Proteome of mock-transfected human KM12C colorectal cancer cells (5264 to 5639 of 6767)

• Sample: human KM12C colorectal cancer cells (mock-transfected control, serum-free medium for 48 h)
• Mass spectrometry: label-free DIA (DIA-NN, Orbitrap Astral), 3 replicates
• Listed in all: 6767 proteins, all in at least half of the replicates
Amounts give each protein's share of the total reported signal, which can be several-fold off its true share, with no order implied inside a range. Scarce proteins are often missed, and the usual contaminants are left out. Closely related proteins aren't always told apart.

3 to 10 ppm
AP2-associated protein kinase 1 (AAK1); ATP-binding cassette sub-family B member 6 (ABCB6); Mitochondrial potassium channel ATP-binding subunit (ABCB8); ATP-binding cassette sub-family C member 3 (ABCC3); Monoacylglycerol lipase ABHD6 (ABHD6); Actin-binding LIM protein 2 (ABLIM2); Angiotensin-converting enzyme (ACE); Adenosine deaminase (ADA); Zinc finger protein AEBP2 (AEBP2); AKT-interacting protein (AKTIP); Dolichyl pyrophosphate Man9GlcNAc2 alpha-1,3-glucosyltransferase (ALG6); Alpha-ketoglutarate-dependent dioxygenase alkB homolog 4 (ALKBH4); Polyunsaturated fatty acid 5-lipoxygenase (ALOX5); Activating molecule in BECN1-regulated autophagy protein 1 (AMBRA1).
Archaemetzincin-2 (AMZ2); Anaphase-promoting complex subunit 2 (ANAPC2); Ankyrin repeat domain-containing protein 13A (ANKRD13A); Ankyrin repeat and SAM domain-containing protein 1A (ANKS1A); AP-1 complex-associated regulatory protein (AP1AR); AP-3 complex subunit mu-2 (AP3M2); AP-3 complex subunit sigma-2 (AP3S2); Amyloid beta precursor protein binding family B member 2 (APBB2); Amyloid protein-binding protein 2 (APPBP2); Arginase-1 (ARG1); Arginase-2, mitochondrial (ARG2); AT-rich interactive domain-containing protein 4B (ARID4B); Protein ARK2N (ARK2N); Beta-arrestin-1 (ARRB1).
Activating transcription factor 7-interacting protein 1 (ATF7IP); Autophagy-related protein 2 homolog A (ATG2A); Serine-protein kinase ATM (ATM); Phospholipid-transporting ATPase IF (ATP11B); Phospholipid-transporting ATPase IG (ATP11C); Polyamine-transporting ATPase 13A3 (ATP13A3); Ataxin-1-like (ATXN1L); Beta-1,4-galactosyltransferase 5 (B4GALT5); BRCA1-associated RING domain protein 1 (BARD1); Biogenesis of lysosome-related organelles complex 1 subunit 5 (BLOC1S5); BLOC-1-related complex subunit 6 (BORCS6); Bromodomain-containing protein 1 (BRD1); Mitotic checkpoint serine/threonine-protein kinase BUB1 (BUB1); Mitochondrial protein C2orf69 (C2orf69).
UPF0415 protein C7orf25 (C7orf25); Calcineurin-binding protein cabin-1 (CABIN1); VWFA and cache domain-containing protein 1 (CACHD1); Protein CASC3 (CASC3); 3-oxoacyl-[acyl-carrier-protein] reductase (CBR4); E3 SUMO-protein ligase CBX4 (CBX4); Girdin (CCDC88A); Coiled-coil domain-containing protein 90B, mitochondrial (CCDC90B); Cyclin-D1-binding protein 1 (CCNDBP1); Cell cycle progression protein 1 (CCPG1); Cell division cycle 7-related protein kinase (CDC7); Cell division cycle-associated 7-like protein (CDCA7L); Cadherin-3 (CDH3); Cell adhesion molecule CEACAM5 (CEACAM5).
Centromere protein S (CENPS); Cilia- and flagella-associated protein 36 (CFAP36); Glutathione-specific gamma-glutamylcyclotransferase 2 (CHAC2); Chromatin assembly factor 1 subunit A (CHAF1A); Chromodomain-helicase-DNA-binding protein 3 (CHD3); Choline kinase alpha (CHKA); Carbohydrate sulfotransferase 11 (CHST11); Chromosome transmission fidelity protein 18 homolog (CHTF18); Protein CLEC16A (CLEC16A); CCR4-NOT transcription complex subunit 6 (CNOT6); Cordon-bleu protein-like 1 (COBLL1); COMM domain-containing protein 1 (COMMD1); Cartilage oligomeric matrix protein (COMP); Cytochrome c oxidase assembly protein COX18, mitochondrial (COX18).
Serine/threonine-protein phosphatase CPPED1 (CPPED1); Protein cereblon (CRBN); Cyclic AMP-responsive element-binding protein 3-like protein 1 (CREB3L1); CTD small phosphatase-like protein 2 (CTDSPL2); Cytohesin-1 (CYTH1); Disabled homolog 2-interacting protein (DAB2IP); Death-associated protein kinase 1 (DAPK1); DDB1- and CUL4-associated factor 5 (DCAF5); Discoidin, CUB and LCCL domain-containing protein 2 (DCBLD2); DCN1-like protein 3 (DCUN1D3); DCN1-like protein 4 (DCUN1D4); ATP-dependent DNA helicase DDX11 (DDX11); GATOR1 complex protein DEPDC5 (DEPDC5); DEP domain-containing protein 7 (DEPDC7).
Diacylglycerol O-acyltransferase 1 (DGAT1); Microprocessor complex subunit DGCR8 (DGCR8); Diacylglycerol kinase epsilon (DGKE); Probable ATP-dependent RNA helicase DHX34 (DHX34); Endoribonuclease Dicer (DICER1); DnaJ homolog subfamily C member 21 (DNAJC21); Dipeptidyl peptidase 8 (DPP8); Probable C-mannosyltransferase DPY19L4 (DPY19L4); Dymeclin (DYM); Dual specificity tyrosine-phosphorylation-regulated kinase 1A (DYRK1A); Eukaryotic translation initiation factor 4E type 2 (EIF4E2); ETS-related transcription factor Elf-1 (ELF1); ETS-related transcription factor Elf-3 (ELF3); Elongin-A (ELOA).
Cytosolic endo-beta-N-acetylglucosaminidase (ENGASE); Mitochondrial enolase superfamily member 1 (ENOSF1); Ectonucleoside triphosphate diphosphohydrolase 2 (ENTPD2); Ectonucleoside triphosphate diphosphohydrolase 6 (ENTPD6); Enhancer of polycomb homolog 1 (EPC1); Epsin-2 (EPN2); Epiplakin (EPPK1); Epidermal growth factor receptor kinase substrate 8-like protein 3 (EPS8L3); ETS domain-containing transcription factor ERF (ERF); Electron transfer flavoprotein regulatory factor 1 (ETFRF1); 40-kDa huntingtin-associated protein (F8A1); Fatty-acid amide hydrolase 1 (FAAH); Fatty acid desaturase 3 (FADS3); Protein FAM234A (FAM234A).
FERM, ARHGEF and pleckstrin domain-containing protein 2 (FARP2); F-box/LRR-repeat protein 19 (FBXL19); F-box/LRR-repeat protein 4 (FBXL4); F-box only protein 30 (FBXO30); F-box only protein 38 (FBXO38); Ferrochelatase, mitochondrial (FECH); Tyrosine-protein kinase Fer (FER); FHF complex subunit HOOK-interacting protein 1B (FHIP1B); FH1/FH2 domain-containing protein 1 (FHOD1); Polyphosphoinositide phosphatase (FIG4); Folliculin (FLCN); Fibronectin (FN1); Fos-related antigen 2 (FOSL2); Beta-1,3-galactosyl-O-glycosyl-glycoprotein beta-1,6-N-acetylglucosaminyltransferase (GCNT1).
ADP-ribosylation factor-binding protein GGA3 (GGA3); Gametogenetin-binding protein 2 (GGNBP2); GRB10-interacting GYF protein 1 (GIGYF1); N-acetylglucosamine-1-phosphotransferase subunits alpha/beta (GNPTAB); GON-4-like protein (GON4L); G patch domain-containing protein 1 (GPATCH1); G patch domain-containing protein 2 (GPATCH2); Growth factor receptor-bound protein 7 (GRB7); HAUS augmin-like complex subunit 4 (HAUS4); Histone deacetylase 5 (HDAC5); Histone deacetylase 7 (HDAC7); 3-hydroxyisobutyrate dehydrogenase, mitochondrial (HIBADH); Protein Hikeshi (HIKESHI); High mobility group protein 20A (HMG20A).
Homeobox protein Hox-B7 (HOXB7); Heat shock 70 kDa protein 13 (HSPA13); Basement membrane-specific heparan sulfate proteoglycan core protein (HSPG2); Huntingtin-interacting protein K (HYPK); Probable gluconokinase (IDNK); Intraflagellar transport protein 70B (IFT70B); Intraflagellar transport protein 74 homolog (IFT74); Interleukin-17 receptor A (IL17RA); Chromatin-remodeling ATPase INO80 (INO80); Phosphatidylinositide phosphatase SAC2 (INPP5F); Inositol-trisphosphate 3-kinase C (ITPKC); Inositol 1,4,5-trisphosphate-gated calcium channel ITPR3 (ITPR3); Inositol 1,4,5-trisphosphate receptor-interacting protein (ITPRIP); Junction-mediating and -regulatory protein (JMY).
BTB/POZ domain-containing adapter for CUL3-mediated RhoA degradation protein 3 (KCTD10); ER lumen protein-retaining receptor 3 (KDELR3); Lysine-specific demethylase 2B (KDM2B); Lysine-specific demethylase 3A (KDM3A); Lysine-specific demethylase 4B (KDM4B); Lysine-specific demethylase 5A (KDM5A); Kinase D-interacting substrate of 220 kDa (KIDINS220); Kinesin-like protein KIF18B (KIF18B); Kit ligand (KITLG); Kelch-like protein 18 (KLHL18); Killer cell lectin-like receptor subfamily G member 2 (KLRG2); Histone-lysine N-methyltransferase 2A (KMT2A); Krev interaction trapped protein 1 (KRIT1); Kynurenine--oxoglutarate transaminase 1 (KYAT1).
Plastin-2 (LCP1); Lipoyl synthase, mitochondrial (LIAS); Leucine-rich repeats and immunoglobulin-like domains protein 1 (LRIG1); Low-density lipoprotein receptor-related protein 8 (LRP8); Leucine-rich repeat protein 1 (LRR1); Leucine-rich repeat-containing protein 20 (LRRC20); Leucine-rich repeat-containing protein 41 (LRRC41); Leucine-rich repeat and WD repeat-containing protein 1 (LRWD1); U6 snRNA-associated Sm-like protein LSm2 (LSM2); LysM and putative peptidoglycan-binding domain-containing protein 2 (LYSMD2); Membrane-associated guanylate kinase, WW and PDZ domain-containing protein 1 (MAGI1); MAP7 domain-containing protein 3 (MAP7D3); Mitogen-activated protein kinase 3 (MAPK3); Microtubule-associated protein RP/EB family member 3 (MAPRE3).
Meiosis regulator and mRNA stability factor 1 (MARF1); MAU2 chromatid cohesion factor homolog (MAU2); Multiple C2 and transmembrane domain-containing protein 2 (MCTP2); MTOR-associated protein MEAK7 (MEAK7); Mediator of RNA polymerase II transcription subunit 30 (MED30); Monoglyceride lipase (MGLL); Mitoguardin 2 (MIGA2); Protein Mis18-alpha (MIS18A); Alternative protein MKKS (MKKS); U3 small nucleolar ribonucleoprotein protein MPP10 (MPHOSPH10); NADH-ubiquinone oxidoreductase chain 4 (MT-ND4); Mitochondrial amidoxime-reducing component 1 (MTARC1); Myotubularin-related protein 12 (MTMR12); Phosphatidylinositol-3,5-bisphosphate 3-phosphatase MTMR14 (MTMR14).
Myogenesis-regulating glycosidase (MYORG); Probable N-acetyltransferase 14 (NAT14); Nuclear receptor coactivator 7 (NCOA7); Kinetochore protein NDC80 homolog (NDC80); Serine/threonine-protein kinase Nek1 (NEK1); Nicotinamide/nicotinic acid mononucleotide adenylyltransferase 3 (NMNAT3); Neurogenic locus notch homolog protein 1 (NOTCH1); GATOR1 complex protein NPRL3 (NPRL3); Nuclear receptor subfamily 2 group F member 6 (NR2F6); Histone-lysine N-methyltransferase NSD2 (NSD2); Protein FAN (NSMAF); Mitochondrial coenzyme A diphosphatase NUDT8 (NUDT8); Kinetochore protein Nuf2 (NUF2); FMR1-interacting protein NUFIP1 (NUFIP1).
Origin recognition complex subunit 1 (ORC1); Ornithine transcarbamylase, mitochondrial (OTC); OTU domain-containing protein 5 (OTUD5); Phosphofurin acidic cluster sorting protein 1 (PACS1); Phosphofurin acidic cluster sorting protein 2 (PACS2); Polyadenylate-binding protein-interacting protein 2 (PAIP2); PALM2-AKAP2 fusion protein (PALM2AKAP2); PAN2-PAN3 deadenylation complex catalytic subunit PAN2 (PAN2); Protein mono-ADP-ribosyltransferase PARP12 (PARP12); Poly [ADP-ribose] polymerase 2 (PARP2); Pre-B-cell leukemia transcription factor-interacting protein 1 (PBXIP1); Pre-mRNA cleavage complex 2 protein Pcf11 (PCF11); Proprotein convertase subtilisin/kexin type 9 (PCSK9); Programmed cell death protein 2 (PDCD2).
Programmed cell death protein 7 (PDCD7); PDZ domain-containing protein 8 (PDZD8); Peroxisomal ATPase PEX1 (PEX1); Geranylgeranyl transferase type-1 subunit beta (PGGT1B); Phosphatase and actin regulator 2 (PHACTR2); Phosphatase and actin regulator 4 (PHACTR4); PHD finger protein 12 (PHF12); PHD finger protein 20-like protein 1 (PHF20L1); 5-phosphohydroxy-L-lysine phospho-lyase (PHYKPL); Phosphatidylinositol 4-kinase beta (PI4KB); Type 1 phosphatidylinositol 4,5-bisphosphate 4-phosphatase (PIP4P1); Type 2 phosphatidylinositol 4,5-bisphosphate 4-phosphatase (PIP4P2); Plexin-B1 (PLXNB1); DNA polymerase subunit gamma-2 (POLG2).
DNA-directed RNA polymerase III subunit RPC10 (POLR3K); Peptidyl-prolyl cis-trans isomerase-like 3 (PPIL3); Protein phosphatase 1 regulatory subunit 3D (PPP1R3D); Neurabin-1 (PPP1R9A); Serine/threonine-protein phosphatase 2A 55 kDa regulatory subunit B delta isoform (PPP2R2D); PRELI domain-containing protein 1, mitochondrial (PRELID1); Proline and serine-rich protein 1 (PROSER1); Protein PRR14L (PRR14L); Protein prenyltransferase alpha subunit repeat-containing protein 1 (PTAR1); Protein-tyrosine kinase 2-beta (PTK2B); Tyrosine-protein phosphatase non-receptor type 3 (PTPN3); Receptor-type tyrosine-protein phosphatase alpha (PTPRA); Rab11 family-interacting protein 5 (RAB11FIP5); Ras-related protein Rab-12 (RAB12).
Ras-related protein Rab-20 (RAB20); Rab GTPase-binding effector protein 2 (RABEP2); RAD51-associated protein 1 (RAD51AP1); DNA repair protein RAD51 homolog 3 (RAD51C); Ras-specific guanine nucleotide-releasing factor RalGPS2 (RALGPS2); RNA guanine-N7 methyltransferase activating subunit (RAMAC); Ran-binding protein 9 (RANBP9); Rap1 GTPase-activating protein 2 (RAP1GAP2); Rap guanine nucleotide exchange factor 2 (RAPGEF2); Ras association domain-containing protein 6 (RASSF6); Ras association domain-containing protein 7 (RASSF7); RNA-binding motif, single-stranded-interacting protein 1 (RBMS1); MHC class II regulatory factor RFX1 (RFX1); Rho-related GTP-binding protein RhoB (RHOB).
Serine/threonine-protein kinase RIO2 (RIOK2); E3 ubiquitin-protein transferase RMND5A (RMND5A); E3 ubiquitin-protein ligase RNF128 (RNF128); Ribonuclease P protein subunit p40 (RPP40); Runt-related transcription factor 1 (RUNX1); RWD domain-containing protein 2B (RWDD2B); Retinoic acid receptor RXR-alpha (RXRA); Ribitol-5-phosphate xylosyltransferase 1 (RXYLT1); Sterol regulatory element-binding protein cleavage-activating protein (SCAP); Syndecan-1 (SDC1); Selenoprotein H (SELENOH); Thioredoxin reductase-like selenoprotein T (SELENOT); SEC14 domain and spectrin repeat-containing protein 1 (SESTD1); Histone-lysine N-methyltransferase SETD2 (SETD2).
Sphingosine-1-phosphate phosphatase 2 (SGPP2); SH2 domain-containing adapter protein B (SHB); Protein Shroom1 (SHROOM1); Ski oncogene (SKI); Natural resistance-associated macrophage protein 2 (SLC11A2); Mitochondrial outer membrane protein SLC25A46 (SLC25A46); Zinc transporter 6 (SLC30A6); Zinc transporter ZIP6 (SLC39A6); Sodium/glucose cotransporter 1 (SLC5A1); Mothers against decapentaplegic homolog 3 (SMAD3); Sorting nexin-7 (SNX7); Superoxide dismutase [Cu-Zn] (SOD1); Extracellular superoxide dismutase [Cu-Zn] (SOD3); Sorbin and SH3 domain-containing protein 1 (SORBS1).
Nuclear autoantigen Sp-100 (SP100); Protein sprouty homolog 4 (SPRY4); Squalene monooxygenase (SQLE); Helicase SRCAP (SRCAP); Suppressor of tumorigenicity 7 protein (ST7); Signal transducing adapter molecule 1 (STAM); Signal transducer and activator of transcription 2 (STAT2); Serine/threonine-protein kinase 17B (STK17B); Syntaxin-10 (STX10); Syntaxin-16 (STX16); Synaptojanin-1 (SYNJ1); Synergin gamma (SYNRG); Transcription initiation factor TFIID subunit 10 (TAF10); Transmembrane anterior posterior transformation protein 1 homolog (TAPT1).
Threonine--tRNA ligase 2, cytoplasmic (TARS3); TBC1 domain family member 10A (TBC1D10A); TBC1 domain family member 2B (TBC1D2B); Tubulin-specific chaperone cofactor E-like protein (TBCEL); Tectonic-3 (TCTN3); Tudor and KH domain-containing protein (TDRKH); Tubulin epsilon and delta complex protein 1 (TEDC1); Transcription elongation factor, mitochondrial (TEFM); Tektin-5 (TEKT5); Transcription factor Dp-1 (TFDP1); Transforming growth factor-beta-induced protein ig-h3 (TGFBI); TGF-beta receptor type-2 (TGFBR2); Trimethylguanosine synthase (TGS1); THAP domain-containing protein 11 (THAP11).
Mitochondrial import inner membrane translocase subunit Tim13 (TIMM13); Transmembrane protein 102 (TMEM102); Transmembrane protein 128 (TMEM128); Transmembrane protein 132A (TMEM132A); Transmembrane protein 161A (TMEM161A); Protein kish-B (TMEM167B); Transmembrane protein 237 (TMEM237); Membralin (TMEM259); Trimeric intracellular cation channel type B (TMEM38B); Trimethyllysine dioxygenase, mitochondrial (TMLHE); Transmembrane and ubiquitin-like domain-containing protein 2 (TMUB2); DNA topoisomerase 3-beta-1 (TOP3B); Torsin-1B (TOR1B); Trafficking protein particle complex subunit 11 (TRAPPC11).
Tripartite motif-containing protein 16 (TRIM16); E3 ubiquitin-protein ligase TRIM65 (TRIM65); Testis-specific Y-encoded-like protein 1 (TSPYL1); Tetratricopeptide repeat protein 21B (TTC21B); Tubulin--tyrosine ligase (TTL); Probable tubulin polyglutamylase TTLL2 (TTLL2); Gamma-tubulin complex component 5 (TUBGCP5); Ubiquitin-conjugating enzyme E2 J1 (UBE2J1); UbiA prenyltransferase domain-containing protein 1 (UBIAD1); Cytochrome b-c1 complex subunit 9 (UQCR10); Up-regulator of cell proliferation (URGCP); Ubiquitin carboxyl-terminal hydrolase 25 (USP25); Ubiquitin carboxyl-terminal hydrolase 34 (USP34); Ubiquitin carboxyl-terminal hydrolase 40 (USP40).
Ubiquitin carboxyl-terminal hydrolase 54 (USP54); Ubiquitin carboxyl-terminal hydrolase 9Y (USP9Y); von Hippel-Lindau disease tumor suppressor (VHL); Vacuolar ATPase assembly protein VMA22 (VMA22); Vacuolar protein sorting-associated protein 37B (VPS37B); WW domain-binding protein 4 (WBP4); WD repeat and coiled-coil-containing protein (WDCP); WD repeat-containing protein 20 (WDR20); WD repeat-containing protein 37 (WDR37); WD repeat domain phosphoinositide-interacting protein 4 (WDR45); WD repeat-containing protein 76 (WDR76); Wolframin (WFS1); WASP homolog-associated protein with actin, membranes and microtubules (WHAMM); Serine/threonine-protein kinase WNK2 (WNK2).
YEATS domain-containing protein 2 (YEATS2); Protein YIPF1 (YIPF1); Zinc finger and BTB domain-containing protein 11 (ZBTB11); rRNA N(6)-adenosine-methyltransferase ZCCHC4 (ZCCHC4); Zinc finger protein 62 homolog (ZFP62); Zinc finger protein 148 (ZNF148); Zinc finger protein 217 (ZNF217); Zinc finger protein 281 (ZNF281); Zinc finger protein 346 (ZNF346); Zinc finger protein 611 (ZNF611); Zinc finger protein 629 (ZNF629); Zinc finger protein 724 (ZNF724).